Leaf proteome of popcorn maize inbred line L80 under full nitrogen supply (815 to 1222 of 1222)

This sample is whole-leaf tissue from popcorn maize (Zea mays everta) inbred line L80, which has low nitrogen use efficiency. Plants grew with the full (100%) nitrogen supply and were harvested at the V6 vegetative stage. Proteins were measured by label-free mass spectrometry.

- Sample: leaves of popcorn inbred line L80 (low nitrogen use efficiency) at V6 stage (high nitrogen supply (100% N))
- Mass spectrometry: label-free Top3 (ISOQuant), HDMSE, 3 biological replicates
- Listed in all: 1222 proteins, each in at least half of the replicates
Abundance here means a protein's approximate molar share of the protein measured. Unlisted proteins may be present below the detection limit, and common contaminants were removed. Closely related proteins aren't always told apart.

ADF3 (Actin-depolymerizing factor 3): 0.017%; atp4 (ATP synthase protein MI25): 0.017%; ZEAMMB73_Zm00001d049351 (3-hydroxyacyl-[acyl-carrier-protein] dehydratase): 0.017%; Zm00014a_009262 (Epimerase domain-containing protein): 0.017%; LOC100279573 (Citrate synthase): 0.017%; LOC100282568 (adenine phosphoribosyltransferase): 0.017%; rps3 (Small ribosomal subunit protein uS3c): 0.017%; LOC100282053 (S-formylglutathione hydrolase): 0.017%; LOC100272602 (ADP,ATP carrier protein): 0.017%; LOC100279926 (Shepherd-like1): 0.017%; LOC100285951 (Alpha/beta-Hydrolases superfamily protein): 0.017%; LOC100384338 (Thioredoxin superfamily protein): 0.017%; LOC100281366 (Violaxanthin de-epoxidase): 0.017%; LOC100285173 (50S ribosomal protein L11): 0.017%; ZEAMMB73_Zm00001d051250 (Thioredoxin): 0.017%; LOC100286141 (Retrotransposon protein SINE subclass): 0.017%; LOC100286168 (Stromal 70 kDa heat shock-related protein, chloroplastic): 0.017%; glucA (Beta-1,3-glucanase): 0.017%; LOC100280179 (PsbP domain-containing protein 1 chloroplastic): 0.017%; LOC100216899 (50S ribosomal protein L31): 0.017%; A0A804QFQ9 (4-alpha-glucanotransferase): 0.017%.
LOC100217070 (Protein LOW PSII ACCUMULATION 3 chloroplastic): 0.017%; LOC100194053 (Thylakoid lumenal protein TL20.3 chloroplastic): 0.017%; A0A804MTM8 (Carboxypeptidase): 0.017%; ZEAMMB73_Zm00001d048065 (Tubulin alpha chain): 0.016%; LOC100274480 (Putative desiccation-related protein LEA14): 0.016%; LOC100283288 (DHQ_synthase domain-containing protein): 0.016%; LOC100281127 (Structural molecule): 0.016%; LOC100281496 (ATATH13): 0.016%; LOC100193707 (AB hydrolase-1 domain-containing protein): 0.016%; LOC100282760 (4-(cytidine 5'-diphospho)-2-C-methyl-D-erythritol kinase): 0.016%; LOC100274056 (Obg-like ATPase 1): 0.016%; LOC100283883 (RNA-binding (RRM/RBD/RNP motifs) family protein): 0.016%; LOC100192768 (Soluble epoxide hydrolase): 0.016%; TUBB7 (Tubulin beta-7 chain): 0.016%; LOC100273341 (40S ribosomal protein S18): 0.016%; LOC100274347 (Uncharacterized protein): 0.016%; LOC100283376 (3-isopropylmalate dehydrogenase): 0.016%; LOC103650610 (Beta-glucosidase 17): 0.016%; LOC100274052 (PRK domain-containing protein): 0.016%; LOC103652717 (Heat shock protein 70 family): 0.016%; LOC100274554 (Alpha-galactosidase): 0.016%.
LOC100283841 (Obg-like ATPase 1): 0.016%; LOC103643936 (Adenylyl cyclase-associated protein): 0.016%; LOC100282220 (Proteasome subunit alpha type): 0.016%; LOC103654082 (Uncharacterized protein): 0.016%; LOC100283088 (Glycosyltransferase): 0.016%; LOC103626952 (Chloroplast processing peptidase): 0.016%; LOC542347 (Protein translocase subunit SecA): 0.015%; LOC100279846 (Glycosyltransferase): 0.015%; LOC100282116 (Haloacid dehalogenase-like hydrolase domain-containing protein Sgpp): 0.015%; opr5 (12-oxo-phytodienoic acid reductase5): 0.015%; LOC100193269 (40S ribosomal protein S7): 0.015%; LOC103647355 (leucine--tRNA ligase): 0.015%; LOC100276627 (Non-specific lipid transfer protein-like 1): 0.015%; LOC100273241 (Protein HHL1, chloroplastic): 0.015%; LOC100193860 (Mitochondrial import inner membrane translocase subunit Tim17/Tim22/Tim23 family protein): 0.015%; LOC100276862 (DUF1338 domain-containing protein): 0.015%; ZEAMMB73_Zm00001d038085 (Protein RETICULATA-RELATED 4 chloroplastic): 0.015%; LOC100281592 (Glucose-6-phosphate isomerase): 0.015%; LOC100384654 (DEAD-box ATP-dependent RNA helicase 56): 0.015%; ACT1 (Actin-1): 0.015%; LOC103654691 (3-hydroxybutyryl-CoA epimerase): 0.015%.
LOC100192556 ((+)-neomenthol dehydrogenase): 0.015%; LOC103635762 (Heat shock cognate 70 kDa protein): 0.015%; LOC100191463 (UTP--glucose-1-phosphate uridylyltransferase): 0.015%; C0PC84 (Starch synthase, chloroplastic/amyloplastic): 0.015%; LOC100193437 (Importin subunit alpha): 0.015%; LOC100282171 (50S ribosomal protein L6 chloroplastic): 0.015%; cl2-2 (Legumin-like protein): 0.015%; LOC542331 (Malic enzyme): 0.015%; LOC100280276 (CN hydrolase domain-containing protein): 0.015%; LOC100381818 (Dihydrolipoyl dehydrogenase): 0.015%; LOC100191348 (Bifunctional D-cysteine desulfhydrase/1-aminocyclopropane-1-carboxylate deaminase mitochondrial): 0.015%; LOC100281235 (Photosystem II 11 kD protein): 0.015%; LOC101027095 (NAD(P)H dehydrogenase (quinone)): 0.015%; ZEAMMB73_Zm00001d004646 (adenosylhomocysteinase): 0.015%; DVR (Divinyl chlorophyllide a 8-vinyl-reductase, chloroplastic): 0.014%; LOC100284950 (30S ribosomal protein S1, chloroplastic): 0.014%; LOC100191806 (Proteasome subunit beta): 0.014%; LOC100282080 (UDP-glycosyltransferase 71B1): 0.014%; LOC100273405 (Elongation factor Tu): 0.014%; LOC100276370 (Uncharacterized protein): 0.014%; A0A804MZR1 (phosphoglycerate mutase (2,3-diphosphoglycerate-independent)): 0.014%.
LOC100280083 (V-type proton ATPase subunit): 0.014%; LOC100282823 (GTP cyclohydrolase II): 0.014%; LOC103643094 (AIG1-type G domain-containing protein): 0.014%; LOC100382265 (Ribulose bisphosphate carboxylase/oxygenase activase, chloroplastic): 0.014%; PIP1-3 (Aquaporin PIP1-3/PIP1-4): 0.014%; LOC100272900 (Malate dehydrogenase): 0.014%; A0A804R6C0 (Complex1_30kDa domain-containing protein): 0.014%; LOC103630165 (ATP-grasp domain-containing protein): 0.014%; LOC100282352 (Usp domain-containing protein): 0.014%; LOC100194006 (Acetyltransferase NSI): 0.014%; LOC100284846 (Epimerase domain-containing protein): 0.014%; LOC100279499 (Subtilisin-like protease SBT1.9): 0.014%; LOC100191234 (diaminopimelate epimerase): 0.013%; A0A804PS72 (Cysteine-rich repeat secretory protein 55): 0.013%; LOC100283555 (proline--tRNA ligase): 0.013%; LOC103640823 (4-coumarate--CoA ligase): 0.013%; LOC100127013 (NADH dehydrogenase2): 0.013%; LOC100382493 (CCT-theta): 0.013%; LOC103644237 (Mitochondrial Rho GTPase): 0.013%; LOC100285831 (Cortical cell-delineating protein): 0.013%; LOC100383043 (Epimerase family protein SDR39U1 homolog chloroplastic): 0.013%.
LOC100285213 (Heat shock 70 kDa protein 14): 0.013%; LOC100272907 (Abhydrolase_3 domain-containing protein): 0.013%; LOC103634821 (Pentapeptide repeat-containing protein): 0.013%; LOC542364 (Alcohol dehydrogenase 2): 0.013%; LOC100273206 (Early nodulin-like protein 9): 0.013%; LOC100283536 (HXXXD-type acyl-transferase family protein): 0.013%; LOC100284575 (chitinase): 0.013%; A0A804U748 (NAD(P)-bd_dom domain-containing protein): 0.013%; LOC541781 (Acetyltransferase component of pyruvate dehydrogenase complex): 0.013%; LOC100283064 (Acetylglutamate kinase): 0.013%; LOC100191754 (Branched-chain-amino-acid aminotransferase): 0.013%; LOC100193148 (5'-methylthioadenosine/S-adenosylhomocysteine nucleosidase 2): 0.013%; LOC103633204 (Glycosyltransferase): 0.013%; LOC100278102 (Uncharacterized protein): 0.013%; LOC103635086 (ATP citrate synthase): 0.013%; C0PM63 (DUF1995 domain-containing protein): 0.013%; LOC100384492 (Tr-type G domain-containing protein): 0.013%; LOC100285733 (peptide-methionine (S)-S-oxide reductase): 0.013%; ZEAMMB73_Zm00001d040163 (1-deoxy-D-xylulose-5-phosphate reductoisomerase): 0.013%; LOC100191375 (Membrane-associated protein VIPP1 chloroplastic): 0.013%; A0A804NLI1 (6-phosphogluconate dehydrogenase, decarboxylating): 0.013%.
LOC103639686 (Ras-related protein RABE1c): 0.013%; LOC100284812 (GrpE protein homolog): 0.013%; LOC100272855 (T-complex protein 1 subunit eta): 0.012%; GST1 (Glutathione S-transferase 1): 0.012%; LOC118471883 (Thioredoxin domain-containing protein): 0.012%; LOC100193260 (GTP-binding nuclear protein): 0.012%; LOC100382686 (Thioredoxin Y1 chloroplastic): 0.012%; LOC103640907 (Alanine--tRNA ligase): 0.012%; LOC100284045 (Thioredoxin reductase): 0.012%; rf2c (Aldehyde dehydrogenase3): 0.012%; LOC103626199 (Glycosyltransferase): 0.012%; ycf3 (Photosystem I assembly protein Ycf3): 0.012%; LOC100282864 (Copper chaperone): 0.012%; LOC100284590 (Patellin-3-like): 0.012%; LOC100283742 (Thioredoxin-disulfide reductase): 0.012%; LOC100279982 (Shikimate O-hydroxycinnamoyltransferase): 0.012%; RPP2A (Large ribosomal subunit protein P2A): 0.012%; LOC100285573 (Hexose transporter): 0.012%; LOC100282341 (Probable methylthioribulose-1-phosphate dehydratase): 0.012%; LOC103643229 (Cytochrome P450 family 706 subfamily A polypeptide 5): 0.012%; LOC100191656 (Protein CURVATURE THYLAKOID 1B chloroplastic): 0.012%.
LOC542698 (Iso_dh domain-containing protein): 0.012%; LOC100285393 (acylaminoacyl-peptidase): 0.012%; LOC100191488 (Prolyl endopeptidase): 0.012%; LOC100216722 (Cysteine synthase): 0.012%; LOC100381586 (NAD(P)-binding Rossmann-fold superfamily protein): 0.012%; LOC100283093 (GroES-like zinc-binding alcohol dehydrogenase family protein): 0.012%; LOC103642042 (26S proteasome non-ATPase regulatory subunit 1 homolog): 0.012%; LOC100276178 (DUF3082 domain-containing protein): 0.012%; A0A804UNF4 (Nudix hydrolase domain-containing protein): 0.012%; LOC542334 (Adenylosuccinate synthetase, chloroplastic): 0.012%; LOC100273311 (Aspartate aminotransferase): 0.012%; LOC100284680 (Germin-like protein): 0.012%; LOC100191964 (Glycosyltransferase): 0.012%; A0A804UN22 (60S ribosomal protein L12): 0.012%; ZEAMMB73_Zm00001d022242 (PLASMODESMATA CALLOSE-BINDING PROTEIN 5): 0.012%; LOC100281086 (LOV domain-containing protein): 0.012%; A0A804M241 (Succinate dehydrogenase assembly factor 4, mitochondrial): 0.012%; A0A804RQH4 (Phosphoenolpyruvate carboxylase): 0.012%; LOC100283820 (Serine/threonine-protein phosphatase): 0.012%; LOC100285102 (Protein TIC 40, chloroplastic): 0.012%; LOC100283595 (Aldo_ket_red domain-containing protein): 0.012%.
LOC100191704 (Ferredoxin): 0.012%; LOC100283652 (Gibberellin receptor GID1L2): 0.011%; LOC100284791 (ABC-type transport system periplasmic component): 0.011%; LOC100284598 (Malic enzyme): 0.011%; LOC100194026 (Elongation factor Tu): 0.011%; LOC100273608 (FAD-binding PCMH-type domain-containing protein): 0.011%; PSAN (Photosystem I reaction center subunit N, chloroplastic): 0.011%; ZEAMMB73_Zm00001d024493 (valine--tRNA ligase): 0.011%; LOC100282376 (glucose-6-phosphate 1-epimerase): 0.011%; LOC100280365 (glutamine--tRNA ligase): 0.011%; LOC541911 (6-phosphofructo-2-kinase/fructose-26-bisphosphatase): 0.011%; LOC100193726 (Coatomer subunit gamma): 0.011%; LOC100194286 (ATP-dependent Clp protease proteolytic subunit): 0.011%; A0A804R5C9 (Omp85 domain-containing protein): 0.011%; LOC100283183 (Ribokinase): 0.011%; LOC100191875 (Solanesyl-diphosphate synthase 3, chloroplastic): 0.011%; LOC103646525 (Acetyl-coenzyme A synthetase): 0.011%; LOC100170238 (tryptophan synthase): 0.011%; LOC100283467 (Amino_oxidase domain-containing protein): 0.011%; LOC100191453 (NADH dehydrogenase [ubiquinone] iron-sulfur protein 1 mitochondrial): 0.011%; LOC100280473 (SAM domain family protein): 0.011%.
LOC100193009 (RNA-binding (RRM/RBD/RNP motifs) family protein): 0.011%; LOC103632317 (ABC transporter B family member 28): 0.011%; LOC100191507 (WPP domain-containing protein): 0.011%; LOC100272818 (Aspartyl protease AED1): 0.011%; ZEAMMB73_Zm00001d022341 (NADH dehydrogenase [ubiquinone] flavoprotein 1, mitochondrial): 0.011%; LOC100274592 (isocitrate dehydrogenase (NADP(+))): 0.011%; LOC100382506 (H(+)-exporting diphosphatase): 0.011%; LOC100281904 (Stem 28 kDa glycoprotein): 0.01%; CAT1 (Catalase isozyme 1): 0.01%; LOC542386 (ADP/ATP translocase): 0.01%; LOC542753 (SRP54 domain-containing protein): 0.01%; LOC100280498 (Putative TCP-1/cpn60 chaperonin family protein isoform 1): 0.01%; LOC100272352 (3-oxo-Delta(45)-steroid 5-beta-reductase): 0.01%; ZEAMMB73_Zm00001d003457 (PLAT domain-containing protein 3): 0.01%; LOC100383778 (Thaumatin-like protein): 0.01%; p5cr (Pyrroline-5-carboxylate reductase): 0.01%; ZEAMMB73_Zm00001d011100 (Eukaryotic translation initiation factor 3 subunit F): 0.01%; LOC542656 (methenyltetrahydrofolate cyclohydrolase): 0.01%; LOC542072 (Glucose-1-phosphate adenylyltransferase): 0.01%; LOC100191526 (Aldo_ket_red domain-containing protein): 0.01%; LOC100282458 (Gibberellin receptor GID1L2): 0.01%.
LOC100283015 (S-methyl-5-thioribose kinase): 0.0099%; ZEAMMB73_Zm00001d031429 (PfkB-like carbohydrate kinase family protein): 0.0099%; LOC100285076 (Zeaxanthin epoxidase, chloroplastic): 0.0099%; LOC100275005 (Ycf3-interacting protein 1, chloroplastic): 0.0098%; LOC100274064 (AAA domain-containing protein): 0.0098%; LOC107305678 (malate dehydrogenase): 0.0098%; LOC100284272 (Enoyl reductase (ER) domain-containing protein): 0.0098%; WHY1 (Single-stranded DNA-binding protein WHY1, chloroplastic): 0.0097%; ZEAMMB73_Zm00001d031948 (Thioredoxin family protein): 0.0096%; LOC100281757 (Carboxypeptidase): 0.0096%; LOC100282424 (UDP-sulfoquinovose synthase chloroplastic): 0.0096%; LOC100282189 (Thioredoxin-like protein CDSP32 chloroplastic): 0.0096%; LOC100501537 (imidazole glycerol-phosphate synthase): 0.0095%; LOC542627 (PHB domain-containing protein): 0.0095%; LOC100286294 (40S ribosomal protein S14): 0.0095%; LOC100273392 (DLH domain-containing protein): 0.0094%; LOC100272809 (AB hydrolase-1 domain-containing protein): 0.0094%; LOC100282692 (Tropinone reductase): 0.0093%; LOC100382178 (UBP1-associated protein 2C): 0.0093%; LOC100217188 (Heat shock 70 kDa protein 14): 0.0093%; LOC100285201 (Aminotran_1_2 domain-containing protein): 0.0093%.
LOC100383563 (glycerophosphodiester phosphodiesterase): 0.0092%; LOC100273952 (Pept_C1 domain-containing protein): 0.0092%; LOC100193989 (Glutaredoxin domain-containing protein): 0.0092%; LOC100282849 (alanine transaminase): 0.0092%; LOC103635691 (Malic enzyme): 0.0091%; LOC103627333 (Photosynthetic NDH subunit of lumenal location 2, chloroplastic): 0.0091%; LOC100283111 (Mitochondrial import receptor subunit TOM40): 0.0091%; LOC103631716 (Rieske domain-containing protein): 0.009%; LOC100279472 (E1 ubiquitin-activating enzyme): 0.009%; LOC100383462 (L-ascorbate peroxidase): 0.009%; LOC100280852 (Putative thioredoxin superfamily protein): 0.0089%; PS1 (Lycopene beta cyclase chloroplastic): 0.0089%; LOC103649688 (Alba DNA/RNA-binding protein): 0.0089%; LOC100274316 (M20_dimer domain-containing protein): 0.0089%; LOC103648437 (proline--tRNA ligase): 0.0088%; LOC100273202 (Carboxypeptidase): 0.0088%; LOC100383595 (AAA-ATPase ASD mitochondrial): 0.0088%; LOC100193777 (Adenylosuccinate lyase): 0.0088%; LOC100193830 (40S ribosomal protein S8): 0.0087%; Zm00014a_019853 (Thylakoid soluble phosphoprotein TSP9): 0.0087%; LOC100192106 (Patellin-3-like): 0.0087%.
LOC100276346 (Gut esterase 1): 0.0086%; LOC100192485 (Fumarylacetoacetase): 0.0086%; LOC542393 (phosphoenolpyruvate carboxylase): 0.0086%; LOC100217069 (Nascent polypeptide-associated complex subunit alpha-like protein 3): 0.0085%; LOC100191335 (Cytochrome b5 reductase): 0.0085%; GATB (Glutamyl-tRNA(Gln) amidotransferase subunit B, chloroplastic/mitochondrial): 0.0085%; LOC100193890 (non-reducing end alpha-L-arabinofuranosidase): 0.0084%; LOC100192579 (6,7-dimethyl-8-ribityllumazine synthase): 0.0084%; ZEAMMB73_Zm00001d013076 (60S ribosomal protein L4-1): 0.0084%; LOC100272847 (At4g15545-like C-terminal domain-containing protein): 0.0084%; EF1A (Elongation factor 1-alpha): 0.0083%; LOC100282281 (Alpha/beta-Hydrolases superfamily protein): 0.0083%; LOC100272785 (FAD/NAD(P)-binding oxidoreductase family protein): 0.0082%; LOC100283982 (peptide-methionine (S)-S-oxide reductase): 0.0082%; TUBB1 (Tubulin beta-1 chain): 0.0082%; LOC100272402 (proline--tRNA ligase): 0.0082%; FDX2 (Ferredoxin-2, chloroplastic): 0.0082%; A0A804M720 (Mevalonate kinase): 0.0081%; LOC100282150 (Adenosylhomocysteinase): 0.0081%; LOC100274222 (Ubiquitin receptor RAD23): 0.0081%; LOC542765 (Ypt homolog3): 0.008%.
LOC100422791 (Nascent polypeptide-associated complex subunit beta): 0.008%; LOC606443 (Aldedh domain-containing protein): 0.008%; LOC100275367 (TPR_REGION domain-containing protein): 0.0079%; LOC100283609 (Rhodanese domain-containing protein): 0.0079%; LOC100282733 (Methionyl-tRNA formyltransferase): 0.0079%; LOC100284589 (3-isopropylmalate dehydrogenase): 0.0079%; LOC100278535 (Membrane metalloprotease ARASP chloroplastic): 0.0079%; LOC100501486 (Malic enzyme): 0.0078%; LOC100384731 (Amidase 1): 0.0077%; LOC100280631 (SERPIN domain-containing protein): 0.0076%; LOC100383422 (phosphoribosylamine--glycine ligase): 0.0076%; LOC100273441 (arginine--tRNA ligase): 0.0075%; LOC100274227 (40S ribosomal protein S7): 0.0074%; LOC103636567 (Chaperone protein ClpB3 chloroplastic): 0.0073%; LOC100275494 (Sulfurtransferase): 0.0073%; LOC103635431 (AAA domain-containing protein): 0.0072%; LOC100283865 (Peroxidase): 0.0072%; LOC100191423 (DNA photolyase): 0.0072%; LOC100502178 (Fructokinase-1): 0.0072%; LOC103633334 (ARM repeat superfamily protein): 0.0072%; LOC100194151 (Cytochrome c1 1 heme protein mitochondrial): 0.0071%.
LOC100286153 (5-methyltetrahydropteroyltriglutamate--homocysteine S-methyltransferase): 0.0071%; LOC100382637 (Leukotriene A-4 hydrolase-like protein): 0.0071%; LOC542540 (inositol-3-phosphate synthase): 0.0071%; LOC100193172 (E2F transcription factor-like E2FE): 0.007%; LOC100272947 (Uncharacterized protein): 0.007%; LOC100193477 (T-complex protein 1 subunit zeta): 0.007%; LOC541983 (Polyamine oxidase1): 0.0069%; LOC100281213 (Pheophorbide a oxygenase): 0.0069%; LOC100272428 (Sulfurtransferase): 0.0068%; LOC100280211 (UvrB/uvrC motif-containing protein): 0.0068%; A0A804NMP5 (fructose-bisphosphate aldolase): 0.0068%; LOC100191894 (shikimate dehydrogenase (NADP(+))): 0.0068%; LOC103634611 (phosphoglycerate mutase (2,3-diphosphoglycerate-independent)): 0.0068%; LOC100283846 (CBS domain protein): 0.0067%; LOC100217168 (GrpE protein homolog): 0.0067%; LOC541650 (Cystathionine gamma-synthase 1 chloroplastic): 0.0067%; LOC100274122 (Membrane metalloprotease ARASP chloroplastic): 0.0066%; ZEAMMB73_Zm00001d026295 (DUF869 domain containing family protein): 0.0066%; LOC100217150 (K(+) efflux antiporter 2 chloroplastic): 0.0066%; LOC100382120 (Monodehydroascorbate reductase 1 peroxisomal): 0.0066%; LOC100281259 (Heme-binding-like protein chloroplastic): 0.0066%.
LOC542538 (serine--tRNA ligase): 0.0066%; LOC100282489 (Pyr_redox_2 domain-containing protein): 0.0066%; LOC103650860 (ABC transporter B family member 26, chloroplastic): 0.0065%; LOC100283981 (Proteasome subunit beta): 0.0065%; LOC100272625 (Fumarylacetoacetate (FAA) hydrolase family): 0.0065%; LOC100191900 (Glyceraldehyde-3-phosphate dehydrogenase): 0.0065%; LOC100277777 (Putative 3-hydroxyisobutyrate dehydrogenase-like 3 mitochondrial): 0.0064%; LOC100273682 (Tyrosine--tRNA ligase): 0.0064%; LOC542360 (Nucleoredoxin1): 0.0064%; LOC100282597 (non-reducing end alpha-L-arabinofuranosidase): 0.0064%; LOC100281060 (Amidophosphoribosyltransferase): 0.0063%; A0A804QVR8 (Clp R domain-containing protein): 0.0063%; LOC103630457 (Enoyl reductase (ER) domain-containing protein): 0.0062%; LOC109944018 (DUF6598 domain-containing protein): 0.0062%; LOC100272441 (SET domain-containing protein): 0.0062%; A0A804PC17 (Saposin B-type domain-containing protein): 0.0061%; LOC100274585 (Dirigent protein): 0.0061%; LOC100272979 (3-dehydroquinate synthase chloroplastic): 0.006%; LOC100193614 (Glutamate dehydrogenase): 0.006%; LOC100280714 (3-oxoacyl-[acyl-carrier-protein] synthase III chloroplastic): 0.0059%; LOC100282283 (Putative acetyl-CoA acetyltransferase cytosolic 2): 0.0059%.
LOC100273769 (hydroxyisourate hydrolase): 0.0058%; LOC105667212 (Nascent polypeptide-associated complex subunit beta): 0.0058%; LOC100273404 (Actin): 0.0058%; LOC100275174 (Citrate synthase): 0.0058%; LOC100382753 (Threonylcarbamoyl-AMP synthase): 0.0057%; LOC100280970 (Alpha-galactosidase): 0.0057%; A0A804PIP4 (Guanosine nucleotide diphosphate dissociation inhibitor): 0.0057%; LOC103652847 (Protein kinase superfamily protein): 0.0057%; LOC100275401 (Eukaryotic initiation factor 4F subunit p150 isoform 1): 0.0056%; LOC100286022 (4-coumarate--CoA ligase): 0.0056%; LOC100282981 (Glyceraldehyde-3-phosphate dehydrogenase): 0.0054%; pho1 (Alpha-1,4 glucan phosphorylase): 0.0052%; LOC103633115 (PAP_fibrillin domain-containing protein): 0.0051%; LOC100383931 (Dynamin-related protein 3A): 0.0051%; LOC103638381 (Formate dehydrogenase, mitochondrial): 0.0051%; LOC100281491 (Carotene isomerase3): 0.005%; A0A804UNU3 (phosphoglucomutase (alpha-D-glucose-1,6-bisphosphate-dependent)): 0.005%; A0A804P7H7 (ribose-5-phosphate isomerase): 0.0049%; LOC100192774 (30S ribosomal protein S4, chloroplastic): 0.0049%; TMT (Gamma-tocopherol methyltransferase): 0.0049%; LOC100284826 (Succinate--CoA ligase): 0.0048%.
IPP_1 (inorganic diphosphatase): 0.0047%; A0A804UF48 (Peptidyl-prolyl cis-trans isomerase): 0.0047%; LOC100284673 (Phenolic glucoside malonyltransferase 1): 0.0047%; AMADH1A (Aldedh domain-containing protein): 0.0046%; LOC100274420 (Seed gene 3): 0.0045%; LOC100192785 (5-formyltetrahydrofolate cyclo-ligase1): 0.0045%; LOC100283906 (ABC2 homolog 13): 0.0045%; LOC100272297 (Protein LOW PSII ACCUMULATION 1 chloroplastic): 0.0045%, detected in 2 of 3; A0A804ML65 (Cytosol aminopeptidase): 0.0044%; A0A804PAT4 (Malate dehydrogenase): 0.0044%; LOC100275611 (Protein LOW PSII ACCUMULATION 1, chloroplastic): 0.0042%; LOC100283666 (Cytochrome P450 71A26): 0.0042%; LOC100285154 (NAD(P)-bd_dom domain-containing protein): 0.0041%; LOC100501636 (Haloacid dehalogenase-like hydrolase domain-containing protein Sgpp): 0.0041%; LOC100383137 (Plasma membrane ATPase): 0.0041%; aos2 (Cytochrome P450 CYP74A19): 0.0041%; LOC542502 (Translocase of chloroplast): 0.0041%; A0A804MR04 (2Fe-2S ferredoxin-type domain-containing protein): 0.0038%; LOC103634830 (Glutathione hydrolase): 0.0038%; ZEAMMB73_Zm00001d040084 (Fructose-bisphosphate aldolase): 0.0038%; LOC100216991 (PALP domain-containing protein): 0.0038%.
TUBB4 (Tubulin beta-4 chain): 0.0036%; LOC100282236 (Gamma aminobutyrate transaminase 3, chloroplastic-like): 0.0035%; LOC100272259 (Chaperonin Cpn): 0.0034%; SBP1 (Herbicide safener binding protein): 0.0033%; LOC100192779 (Plastocyanin): 0.0031%; LOC100284250 (NDR1/HIN1-like 1): 0.0029%, detected in 2 of 3; LOC100280148 (Glycosyl hydrolase family protein): 0.0029%; LOC103646212 (Adenosine kinase): 0.0028%; LOC100284739 (fructose-bisphosphatase): 0.0027%; LOC103631462 (Plasma membrane ATPase): 0.0027%; LOC100192757 (homogentisate 1,2-dioxygenase): 0.0026%; P08440 (Fructose-bisphosphate aldolase, cytoplasmic isozyme): 0.0026%; LOC103626116 (Putative plastid-lipid-associated protein 10 chloroplastic): 0.0026%; LOC100285209 (LrgB-like family protein): 0.0025%; LOC123689090 (Peroxidase): 0.0024%, detected in 2 of 3; LOC100281695 (Enoyl-CoA hydratase/3-2-trans-enoyl-CoA isomerase/3-hydroxybutyryl-CoA epimerase): 0.0023%; ZEAMMB73_Zm00001d019635 (Actin-7): 0.0021%; A0A804LQR0 (Actin): 0.002%; LOC100216803 (Putative quinone-oxidoreductase homolog chloroplastic): 0.002%, detected in 2 of 3; A0A804PZM5 (Heat shock protein family A (Hsp70) member 13): 0.0019%; LOX6 (Lipoxygenase): 0.0018%.
LOC103650330 (Beta-glucosidase 17): 0.0018%; LOC103641120 (Tyrosinase_Cu-bd domain-containing protein): 0.0016%, detected in 2 of 3; LOC103631970 (Putative carboxylesterase 15): 0.0016%, detected in 2 of 3; ZEAMMB73_Zm00001d038776 (Putative mitochondrial-processing peptidase subunit alpha-2 chloroplastic/mitochondrial): 0.0015%; LOC100502020 (Fructose-bisphosphate aldolase): 0.0015%; LOC103641592 (Clp R domain-containing protein): 0.0014%; LOC100282766 (Aldo_ket_red domain-containing protein): 0.0012%, detected in 2 of 3; LOC100193663 (Malate dehydrogenase): 0.0011%; LOC100383860 (Plasma membrane ATPase): 0.00055%.